Title: I79_000619 Non-specific serine/threonine protein kinase in Cricetulus griseus [G3GSK4]

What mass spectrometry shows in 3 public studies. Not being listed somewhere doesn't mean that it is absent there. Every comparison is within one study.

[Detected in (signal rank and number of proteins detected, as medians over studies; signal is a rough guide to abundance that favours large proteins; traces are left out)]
• CHO cells	rank 250 of 1100 (1 study)
• V79 cells	rank 580 of 2200 (1 study)

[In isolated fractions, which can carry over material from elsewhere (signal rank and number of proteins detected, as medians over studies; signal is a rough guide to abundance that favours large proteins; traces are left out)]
• CHO cells, subcellular fractions pooled	rank 760 of 4600 (1 study)